Hist1h1d – Histone cluster 1 H1 family member d, Rattus norvegicus

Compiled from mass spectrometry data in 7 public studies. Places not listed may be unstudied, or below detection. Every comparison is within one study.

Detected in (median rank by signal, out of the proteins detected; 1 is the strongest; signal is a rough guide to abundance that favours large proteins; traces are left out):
  PC12 cells | no. 110 of 3600 (1 study)
  skin | no. 100 of 780 (1 study)
  liver microtissues | no. 110 of 880 (1 study)
  thymus | no. 790 of 3800 (1 study)
  heart left ventricle | no. 1400 of 3300 (2 studies, 1100 to 1600)
  neurointermediate lobe of pituitary | no. 3100 of 7000 (1 study)